== Psmd13 26S proteasome non-ATPase regulatory subunit 13, Mus musculus (entries 1 to 231 of 462) ==

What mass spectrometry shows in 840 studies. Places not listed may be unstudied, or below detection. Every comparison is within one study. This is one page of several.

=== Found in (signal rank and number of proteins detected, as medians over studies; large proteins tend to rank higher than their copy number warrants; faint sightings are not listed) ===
reticulocytes	rank 150 of 2000 (1 study)
B16-F10 cells	rank 320 of 7400 (1 study)
head	rank 300 of 5800 (1 study)
somites	rank 380 of 7500 (1 study)
anterior presomitic mesoderm	rank 380 of 7500 (1 study)
tenocytes	rank 350 of 6200 (1 study)
pancreatic cancer organoids	rank 320 of 5100 (1 study)
primary neurons	rank 440 of 9200 (1 study)
gastruloids	rank 330 of 5000 (1 study)
LM3 cells	rank 360 of 5800 (1 study)
posterior presomitic mesoderm	rank 410 of 7400 (1 study)
embryo head	rank 410 of 7400 (1 study)
C2C12 cells	rank 430 of 7200 (1 study)
lymph node T cells	rank 430 of 7000 (1 study)
B16 cells	rank 390 of 5600 (1 study)
immortalized macrophages	rank 370 of 4900 (1 study)
cortical cultures (Mus musculus with Human alphaherpesvirus 1)	rank 340 of 4100 (1 study)
Ba/F3 cells	rank 380 of 4900 (3 studies, 350 to 500)
lens fiber cells	rank 260 of 2300 (1 study)
neocortex	rank 390 of 5100 (1 study)
NCU10K cells	rank 330 of 3600 (1 study)
AML cells	rank 420 of 5600 (1 study)
CLU177 cells	rank 370 of 4100 (1 study)
pericytes	rank 420 of 5000 (1 study)
N9 microglia	rank 470 of 6300 (1 study)
nucleus pulposus	rank 390 of 4300 (1 study)
liver sinusoidal endothelial cells	rank 480 of 6500 (1 study)
spinal cord neural stem cells	rank 440 of 5400 (1 study)
lens	rank 330 of 3100 (2 studies, 270 to 390)
T-cell blasts	rank 390 of 4100 (1 study)
NSC-34 cells	rank 480 of 6300 (1 study)
rectus femoris muscle	rank 320 of 2700 (1 study)
RAW264.7 cells (Mus musculus with Streptococcus suis)	rank 320 of 2800 (1 study)
spleen T cells	rank 360 of 3300 (1 study)
cortical cultures	rank 400 of 4200 (1 study)
spermatogonia	rank 480 of 5900 (2 studies, 310 to 640)
MEF cells	rank 450 of 5100 (1 study)
NIH-3T3 cells	rank 410 of 4300 (9 studies, middle half 340 to 470)
pluripotent stem cells	rank 530 of 7000 (1 study)
spermatocytes	rank 540 of 7000 (1 study)
fibroblasts	rank 520 of 6400 (2 studies, 490 to 540)
Th2 cells	rank 550 of 7200 (2 studies, 360 to 750)
cytotoxic T cells	rank 530 of 6600 (5 studies, 460 to 590)
embryonic stem cells	rank 470 of 4900 (26 studies, middle half 350 to 550)
cortical astrocytes	rank 540 of 6500 (1 study)
MPC3 cells	rank 340 of 2500 (1 study)
activated splenocytes	rank 480 of 5000 (1 study)
LLC cells	rank 510 of 5500 (1 study)
lung fibroblasts	rank 590 of 7100 (1 study)
round spermatids	rank 550 of 6100 (2 studies, 340 to 750)
preosteoclasts	rank 530 of 5600 (1 study)
thymus	rank 630 of 7800 (3 studies, 270 to 820)
spinal cord stem cell cultures	rank 500 of 4900 (1 study)
neural progenitor cells	rank 350 of 2400 (3 studies, 230 to 420)
activated B cells	rank 630 of 7800 (2 studies, 600 to 660)
skin fibroblasts	rank 520 of 5400 (1 study)
mIMCD-3 cells	rank 520 of 5100 (2 studies, 440 to 590)
Th17 cells	rank 500 of 4600 (2 studies, 420 to 570)
bone marrow pro/pre-B cells	rank 470 of 4200 (1 study)
lymph node fibroblastic reticular cells	rank 390 of 2800 (1 study)
MH22a cells	rank 590 of 6300 (1 study)
spinal cord macrophages	rank 680 of 8400 (1 study)
CD8+ T cells	rank 600 of 6500 (15 studies, middle half 510 to 830)
neuroblastoma tumor	rank 680 of 8200 (2 studies, 660 to 700)
midbrain	rank 540 of 5100 (1 study)
bEnd.3 cells	rank 550 of 5300 (2 studies, 370 to 740)
retinal progenitor cells	rank 530 of 4700 (1 study)
cortical thymic epithelial cells	rank 420 of 2900 (1 study)
inhibitory forebrain neurons	rank 480 of 3800 (1 study)
sperm	rank 500 of 4200 (3 studies, 470 to 540)
small cell lung cancer cells	rank 590 of 5700 (1 study)
neural stem cells	rank 470 of 3600 (4 studies, 420 to 730)
CD4+ T cells	rank 620 of 6100 (9 studies, middle half 510 to 790)
reprogrammed hepatocytes	rank 490 of 3800 (1 study)
forebrain excitatory neurons	rank 540 of 4700 (1 study)
cornea (Mus musculus with Homo sapiens)	rank 230 of 830 (1 study)
peripheral nerve	rank 440 of 2900 (1 study)
paw skin	rank 670 of 6900 (2 studies, 570 to 770)
pancreatic epithelial cells	rank 590 of 5400 (1 study)
Hoxb8 progenitor cells	rank 560 of 4800 (1 study)
alveolar type 2 cells	rank 500 of 3700 (1 study)
blood progenitor cells	rank 740 of 8300 (1 study)
spleen B cells	rank 630 of 5900 (2 studies, 590 to 670)
muscle satellite cells	rank 420 of 2700 (1 study)
testis	rank 590 of 5200 (9 studies, middle half 440 to 800)
kidney medullary cells	rank 540 of 4200 (1 study)
embryonic cerebral cortex	rank 660 of 6200 (2 studies, 480 to 830)
embryonic fibroblasts	rank 580 of 4800 (26 studies, middle half 450 to 680)
tail tendon	rank 400 of 2300 (1 study)
bone marrow	rank 560 of 4400 (4 studies, 470 to 980)
iKras PDAC cells	rank 600 of 5100 (1 study)
colon (Mus musculus with Citrobacter rodentium)	rank 590 of 4700 (1 study)
pancreas	rank 720 of 7000 (3 studies, 600 to 1000)
cultured microglia	rank 720 of 7000 (1 study)
Hepa 1-6 cells	rank 680 of 6100 (2 studies, 540 to 820)
primary myoblasts	rank 620 of 5000 (2 studies, 560 to 680)
BV-2 cells	rank 680 of 6000 (5 studies, 270 to 1000)
hippocampal neurons	rank 750 of 7300 (2 studies, 520 to 990)
preCFU-E bone marrow progenitors	rank 590 of 4400 (1 study)
natural killer cells	rank 600 of 4600 (2 studies, 480 to 720)
pre-B cells	rank 490 of 3000 (2 studies, 390 to 580)
bone marrow-derived macrophages	rank 590 of 4300 (12 studies, middle half 420 to 710)
γδT17 cells	rank 700 of 6100 (1 study)
cortical neurons	rank 630 of 4900 (9 studies, middle half 590 to 750)
flexor digitorum brevis muscle	rank 370 of 1700 (1 study)
hippocampal CA pyramidal cell layer	rank 560 of 3800 (1 study)
AML12 cells	rank 590 of 4100 (3 studies, 430 to 790)
immortalized bone marrow-derived macrophages	rank 640 of 4800 (4 studies, 340 to 2000)
Hoxb8-FL cells	rank 480 of 2600 (1 study)
ileum	rank 730 of 6100 (1 study)
soleus muscle	rank 610 of 4200 (7 studies, 330 to 880)
cortico-hippocampal neurons	rank 580 of 3800 (1 study)
GT1-7 cells	rank 570 of 3700 (1 study)
T cells	rank 670 of 5100 (4 studies, 490 to 770)
extensor digitorum longus muscle	rank 550 of 3400 (2 studies, 380 to 730)
IMG microglial cells	rank 850 of 7700 (2 studies, 800 to 900)
distal colon	rank 750 of 6000 (1 study)
leukemia stem cells	rank 760 of 6100 (2 studies, 520 to 1000)
RAW264.7 cells	rank 610 of 3800 (6 studies, 120 to 1600)
bone marrow inflammatory monocytes	rank 810 of 6700 (1 study)
MutuDC cells	rank 800 of 6400 (1 study)
ovary	rank 840 of 6900 (2 studies, 830 to 850)
kidney glomerulus	rank 950 of 8800 (1 study)
gastric epithelial cells	rank 670 of 4400 (1 study)
bone marrow neutrophils	rank 640 of 4000 (3 studies, 340 to 2400)
lung tumor-derived cells	rank 430 of 1800 (1 study)
cortical neurons (Mus musculus with West Nile virus)	rank 710 of 4800 (1 study)
C2C12 myoblasts	rank 420 of 1700 (1 study)
spleen	rank 820 of 6300 (12 studies, middle half 590 to 1000)
calvarial osteoblasts	rank 720 of 4800 (1 study)
dentate gyrus granule cell layer	rank 640 of 3700 (1 study)
B cells	rank 810 of 6000 (3 studies, 760 to 1600)
blastocyst	rank 670 of 4200 (5 studies, 500 to 720)
mini-oocytes	rank 810 of 6000 (1 study)
blood myeloid cells	rank 810 of 6000 (1 study)
microglia	rank 790 of 5600 (10 studies, middle half 720 to 880)
granulosa cells	rank 600 of 3200 (1 study)
embryo	rank 780 of 5400 (2 studies, 350 to 1200)
CGR8 cells	rank 820 of 6000 (1 study)
synovial fluid	rank 470 of 2000 (1 study)
peritoneal mast cells	rank 730 of 4700 (1 study)
lung neutrophils	rank 680 of 4000 (2 studies, 640 to 720)
hematopoietic stem cells	rank 760 of 5100 (2 studies, 650 to 880)
J774A.1 cells	rank 830 of 5900 (1 study)
muscle	rank 640 of 3500 (2 studies, 550 to 720)
proximal colon	rank 830 of 5900 (1 study)
cancer-associated fibroblasts	rank 800 of 5500 (1 study)
preMegE bone marrow progenitors	rank 710 of 4200 (1 study)
MIN6 cells	rank 820 of 5600 (2 studies, 440 to 1200)
thoracic aorta	rank 970 of 7900 (1 study)
Hoxb8-derived neutrophils	rank 680 of 3900 (1 study)
ML-1 cells	rank 920 of 7000 (1 study)
back skin	rank 660 of 3600 (1 study)
germinal vesicle oocytes	rank 680 of 3800 (2 studies, 640 to 720)
lung tumor	rank 780 of 5000 (2 studies, 690 to 880)
diaphragm	rank 870 of 6100 (1 study)
pancreatic cancer cells	rank 940 of 7100 (1 study)
BMA3.1A7 cells	rank 840 of 5500 (1 study)
intestinal organoids	rank 760 of 4600 (3 studies, 570 to 940)
C2C12 myotubes	rank 680 of 3700 (4 studies, 600 to 710)
Neuro-2a cells	rank 820 of 5200 (4 studies, 660 to 880)
calvaria	rank 780 of 4600 (1 study)
forearm bone	rank 920 of 6400 (1 study)
glomeruli	rank 1100 of 9700 (1 study)
activated T cells	rank 550 of 2300 (1 study)
alveolar macrophages	rank 740 of 4000 (1 study)
marginal zone B cells	rank 820 of 4900 (1 study)
splenic marginal zone B cells	rank 820 of 4900 (1 study)
neural retina	rank 930 of 6200 (2 studies, 840 to 1000)
splenic red pulp macrophages	rank 940 of 6400 (1 study)
colon	rank 680 of 3300 (12 studies, middle half 520 to 780)
prostate	rank 660 of 3100 (2 studies, 550 to 760)
KPK cells	rank 720 of 3700 (1 study)
CT26 cells	rank 550 of 2100 (1 study)
submandibular gland	rank 750 of 3900 (1 study)
colon epithelial cells	rank 830 of 4700 (5 studies, 310 to 1200)
prefrontal cortex	rank 900 of 5600 (4 studies, 570 to 1000)
gonadal white adipocytes	rank 1100 of 7600 (1 study)
lung	rank 860 of 5000 (21 studies, middle half 770 to 1200)
cortex	rank 780 of 4200 (3 studies, 610 to 910)
hepatocytes	rank 760 of 3900 (5 studies, 440 to 2000)
morula	rank 600 of 2400 (4 studies, 480 to 960)
cardiac outflow tract	rank 960 of 6200 (1 study)
cultured hippocampal neurons	rank 810 of 4400 (1 study)
Hoxb8-derived macrophages	rank 880 of 5100 (2 studies, 550 to 1200)
cortical projection neurons	rank 460 of 1400 (1 study)
forebrain	rank 1100 of 7600 (1 study)
kidney tubules	rank 960 of 6100 (2 studies, 940 to 980)
pelvis	rank 970 of 6100 (1 study)
bone marrow-derived dendritic cells (Mus musculus with Murine coronavirus)	rank 620 of 2600 (1 study)
Pfa1 cells	rank 790 of 4100 (1 study)
liver	rank 850 of 4600 (92 studies, middle half 670 to 990)
mammary tumor cells	rank 650 of 2800 (2 studies, 270 to 1000)
macrophages	rank 920 of 5500 (2 studies, 770 to 1100)
skeletal muscle fibers	rank 540 of 1800 (1 study)
jejunum	rank 840 of 4500 (4 studies, 570 to 1900)
astrocytes	rank 1000 of 6800 (2 studies, 770 to 1300)
muscle stem cells	rank 960 of 5900 (2 studies, 730 to 1200)
small intestine	rank 980 of 6000 (2 studies, 750 to 1200)
hematopoietic progenitor cells	rank 1000 of 6600 (1 study)
blood basophils	rank 780 of 3700 (1 study)
subcutaneous adipose tissue	rank 1000 of 6200 (2 studies, 880 to 1100)
mixed forebrain culture	rank 750 of 3300 (1 study)
femur	rank 1000 of 6200 (1 study)
bone marrow-derived dendritic cells	rank 700 of 2900 (2 studies, 580 to 810)
right ventricle	rank 900 of 4800 (4 studies, 720 to 1100)
podocytes	rank 960 of 5500 (2 studies, 790 to 1100)
pancreatic islets	rank 970 of 5500 (7 studies, 370 to 1400)
forepaw	rank 770 of 3500 (1 study)
MII oocytes	rank 950 of 5200 (3 studies, 890 to 1100)
peritoneal exudate cells	rank 910 of 4700 (1 study)
gastrocnemius muscle	rank 730 of 3100 (6 studies, 480 to 1000)
dorsal root ganglion	rank 1200 of 7900 (3 studies, 1200 to 2500)
gonadal adipose tissue	rank 1100 of 6400 (1 study)
triceps brachii muscle	rank 600 of 2000 (1 study)
activated CD4+ T cells	rank 920 of 4600 (2 studies, 880 to 960)
hepatocellular carcinoma tumor	rank 450 of 1100 (1 study)
osteoclasts	rank 800 of 3400 (1 study)
TtT/GF cells	rank 610 of 2000 (1 study)
sublingual gland	rank 860 of 3900 (1 study)
3T3-L1 adipocytes	rank 760 of 3000 (1 study)
skin	rank 720 of 2600 (4 studies, 620 to 1300)
left ventricle	rank 960 of 4700 (6 studies, 600 to 1200)
lacrimal gland	rank 540 of 1500 (1 study)
kidney	rank 1000 of 5100 (26 studies, middle half 870 to 1300)
saliva	rank 740 of 2700 (1 study)
stomach	rank 1200 of 7700 (3 studies, 980 to 1300)
peritoneal macrophages	rank 1200 of 6800 (1 study)
Y1 cells	rank 830 of 3400 (1 study)
intestinal crypts	rank 880 of 3800 (2 studies, 680 to 1100)
RIL-175 cells	rank 630 of 1900 (1 study)